# PC 36:0

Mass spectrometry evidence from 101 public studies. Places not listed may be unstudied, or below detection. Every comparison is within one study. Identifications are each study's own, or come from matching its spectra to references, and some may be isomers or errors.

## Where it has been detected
* blood plasma (Homo sapiens) — 14 studies
* liver (Mus musculus) — 8 studies
* blood plasma (Mus musculus) — 6 studies
* blood serum (Homo sapiens) — 4 studies
* skeletal muscle (Mus musculus) — 4 studies
* blood serum (Mus musculus) — 4 studies
* cerebral cortex (Mus musculus) — 4 studies
* kidney (Mus musculus) — 3 studies
* retina (Mus musculus) — 3 studies
* heart (Mus musculus) — 3 studies
* blood serum (Rattus norvegicus) — 3 studies
* blood plasma (Rattus norvegicus) — 3 studies
* feces (Homo sapiens) — 2 studies
* brain (Mus musculus) — 2 studies
* ear skin (Mus musculus) — 2 studies
* feces (Mus musculus) — 2 studies
* sciatic nerve (Mus musculus) — 2 studies
* cecal contents (Mus musculus) — 2 studies
* basal ganglia (Mus musculus) — 2 studies
* cerebellum (Mus musculus) — 2 studies
* hippocampus (Mus musculus) — 2 studies
* hypothalamus (Mus musculus) — 2 studies
* medulla (Mus musculus) — 2 studies
* midbrain (Mus musculus) — 2 studies
* olfactory bulb (Mus musculus) — 2 studies
* pons (Mus musculus) — 2 studies
* thalamus (Mus musculus) — 2 studies
* lung (Mus musculus) — 2 studies
* liver (Rattus norvegicus) — 2 studies
* blood serum (Bos taurus) — 1 study
* skeletal muscle (Danio rerio) — 1 study
* head (Drosophila melanogaster) — 1 study
* whole body (Haemonchus contortus) — 1 study
* urine (Homo sapiens) — 1 study
* Huh7 cells (Homo sapiens) — 1 study
* Huh-7 Lok cells (Homo sapiens) — 1 study
* vitreous humor (Homo sapiens) — 1 study
* subcutaneous adipose tissue (Homo sapiens) — 1 study
* pancreatic cyst fluid (Homo sapiens) — 1 study
* skeletal muscle (Homo sapiens) — 1 study
* muscle (Homo sapiens) — 1 study
* K562 cells (Homo sapiens) — 1 study
* iPSC-derived cardiomyocytes (Homo sapiens) — 1 study
* cerebrospinal fluid (Homo sapiens) — 1 study
* esophagus (Homo sapiens) — 1 study
* prostate (Homo sapiens) — 1 study
* 22Rv1 cells (Homo sapiens) — 1 study
* induced pluripotent stem cells (Homo sapiens) — 1 study
* pluripotent stem cells (Homo sapiens) — 1 study
* definitive endoderm (Homo sapiens) — 1 study
* anterior foregut endoderm (Homo sapiens) — 1 study
* lung progenitor cells (Homo sapiens) — 1 study
* HCT116 cells (Homo sapiens) — 1 study
* brain organoids (Homo sapiens) — 1 study
* HepG2 cells (Homo sapiens) — 1 study
* prostate cell lines (Homo sapiens) — 1 study
* adipose stem cells (Homo sapiens) — 1 study
* hippocampus (Homo sapiens) — 1 study
* MIA PaCa-2 cells (Homo sapiens) — 1 study
* frontal cortex (Homo sapiens) — 1 study
* blood (Homo sapiens) — 1 study
* glioblastoma stem cells (Homo sapiens) — 1 study
* small intestine (Mus musculus) — 1 study
* white adipose tissue (Mus musculus) — 1 study
* dorsal root ganglion (Mus musculus) — 1 study
* epididymal adipose tissue (Mus musculus) — 1 study
* cecum (Mus musculus) — 1 study
* cecum (Mus musculus with Bacteroides thetaiotaomicron) — 1 study
* RAW264.7 cells (Mus musculus) — 1 study
* entorhinal cortex (Mus musculus) — 1 study
* primary visual cortex (Mus musculus) — 1 study
* cortical neurons (Mus musculus) — 1 study
* lung airways (Mus musculus) — 1 study
* CH12 cells (Mus musculus) — 1 study
* C2C12 cells (Mus musculus) — 1 study
* lung (Mus musculus with Mycobacterium tuberculosis) — 1 study
* CD8+ T cells (Mus musculus) — 1 study
* mPDAC1 cells (Mus musculus) — 1 study
* pancreatic cancer cells (Mus musculus) — 1 study
* CD4+ T cells (Mus musculus) — 1 study
* portal vein plasma (Mus musculus) — 1 study
* blood serum (Oncorhynchus mykiss) — 1 study
* supraspinatus muscle (Rattus norvegicus) — 1 study
* distal colon (Rattus norvegicus) — 1 study
* colon (Rattus norvegicus) — 1 study
* intestinal neoplasm (Rattus norvegicus) — 1 study
* hippocampus (Rattus norvegicus) — 1 study
* gastrocnemius muscle (Rattus norvegicus) — 1 study
* heart (Rattus norvegicus) — 1 study
* kidney (Rattus norvegicus) — 1 study
* lung (Rattus norvegicus) — 1 study
* feces (microbial community with Homo sapiens) — 1 study

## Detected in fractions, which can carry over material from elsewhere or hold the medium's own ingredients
* endometrial mesenchymal stem cells, culture medium (Homo sapiens) — 1 study
* frontal cortex, extracellular vesicles (Homo sapiens) — 1 study
* RAW264.7 cells, dense microsomes (Mus musculus) — 1 study
* RAW264.7 cells, mitochondria (Mus musculus) — 1 study
* RAW264.7 cells, nucleus (Mus musculus) — 1 study
* RAW264.7 cells, plasma membrane (Mus musculus) — 1 study
* skeletal muscle, mitochondria (Mus musculus) — 1 study
* gastrocnemius muscle, mitochondria (Rattus norvegicus) — 1 study
* kidney cortex, mitochondria (Rattus norvegicus) — 1 study

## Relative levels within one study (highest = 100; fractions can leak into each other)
* Mus musculus: olfactory bulb 100, hypothalamus 49, cerebellum 44, midbrain 43, down to medulla 10

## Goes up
* plasma of C57BL/6J mice from Jackson Laboratory; high-fat diet with placebo vs chow diet: 1.9× (n=3)
* plasma of 129S6/SvEvTac mice from Taconic Farms; high-fat diet with placebo vs chow diet: 1.8× (n=4)
* blood plasma of male Wistar rats; diet-induced obesity vs lean: 2× (n=4)
* human iPSC-derived brain organoids; PTEN, TP53, CDKN2A and CDKN2B knockout vs wild type, both 4 months old: 1.5× (n=5)
* C2C12 myoblast cells cultured in high-glucose DMEM with 10% fetal calf serum, bulk lipid extracts; DHA vs vehicle control: 3.1× (n=3)
* C2C12 myoblast cells cultured in high-glucose DMEM with 10% fetal calf serum, pools of 50 FACS-sorted cells; DHA vs vehicle control: 3.4× (n=3)
* ear skin of mice at 10 weeks of age; Spade vs wild type at 10 weeks: 1.7× (n=3)
* human HCT 116 colon carcinoma cells; outer layer of 3D spheroid vs 2D monolayer: 1.7× (n=4)
* heart of 75-day-old mice; CHCHD10 S55L mutant vs wild type, both on control diet: 1.8× (n=8)
* KrasG12D; Trp53-null mouse pancreatic ductal adenocarcinoma cells (mPDAC1) cultured in TIFM supplemented with 1.149 mM arginine vs KrasG12D; Trp53-null mouse pancreatic ductal adenocarcinoma cells (mPDAC1) cultured in TIFM; arginine supplementation (1.149 mM) vs none, in TIFM with lipid-replete serum: 2.4× (n=3)
* thioglycollate-elicited peritoneal macrophages of male mice; high cholesterol/high fat diet vs normal diet, both wild type: 1.7× (n=9)
* urine of adult human donors; diabetic kidney disease vs healthy control: 2× (n=15)

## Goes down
* blood plasma of male Wistar rats; Roux-en-Y gastric bypass vs diet-induced obesity without surgery: 2× (n=4)
* blood plasma of Ldlr-/- mice fed a high-fat diet enriched in trans unsaturated fatty acids vs blood plasma of Ldlr-/- mice fed a high-fat diet enriched in cis unsaturated fatty acids; trans vs cis unsaturated high-fat diet: 2.5× (n=10)
* human blood plasma; pancreatic cancer vs healthy: 1.8× (n=104)
* in vitro differentiated CD4+ T cells from wild-type C57BL/6 mice; Th17 conditions vs no added cytokines, wild type: 2.7× (n=3)
* activated OT-I CD8+ T cells from mice expanded in culture; phosphoethanolamine (1 day) vs control medium: 1.7× (n=5)
* activated OT-I CD8+ T cells from mice expanded in culture; phosphoethanolamine (3 days) vs control medium: 2.5× (n=5)
* activated OT-I CD8+ T cells from mice expanded in culture; phosphoethanolamine (5 days) vs control medium: 2.5× (n=5)
* cecal contents of C57BL/6J mice; metronidazole vs placebo, both on high-fat diet: 3.8× (n=4)
* cecal contents of C57BL/6J mice; vancomycin vs placebo, both on high-fat diet: 3× (n=4)
* cerebral cortex of male C57BL/6J mice; aged (112 weeks) vs young (8 weeks): 2.3× (n=5)
* feces of infants and young children; age 24 months vs birth: 4.6× (n=40)
* human K562 cells; 1000 nM methotrexate (24 h) vs vehicle: 2.6× (n=10)
* liver of Ldlr-/- mice; trans-fatty-acid vs cis-fatty-acid high-fat diet: 2.2× (n=10)
* liver of female fat-1 transgenic mice fed a high-fat diet; ethanol binge (5 g/kg, 9 h) vs saline, fat-1 mice on a high-fat diet: 1.6× (n=7)
* mouse mPDAC1 pancreatic cancer cells cultured in TIFM (tumor interstitial fluid medium); tung oil-BSA vs fatty acid-free BSA, cells in TIFM: 1.8× (n=3)
* urine of adult human donors; Alport syndrome vs diabetic kidney disease: 1.9× (n=15)

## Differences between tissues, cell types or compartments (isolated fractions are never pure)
* brain regions of 92-week-old wild-type C57BL/6N mice; olfactory bulb vs cerebral cortex: 1.9× higher (n=15)